**POLE3 – DNA polymerase epsilon subunit 3 in Bos taurus**

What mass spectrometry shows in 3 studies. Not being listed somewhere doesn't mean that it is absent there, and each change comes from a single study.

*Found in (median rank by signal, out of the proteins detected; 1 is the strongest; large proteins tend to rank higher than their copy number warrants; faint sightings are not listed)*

testis | rank 1700 of 4400 (1 study)
submandibular gland | rank 1900 of 3100 (1 study)
myoblasts | rank 2400 of 4800 (1 study)

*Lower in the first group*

conventional differentiation medium vs undifferentiated myoblasts in myoblast medium, in primary bovine myoblast lines derived from skeletal muscle and expanded in culture: 1.6× (n=2)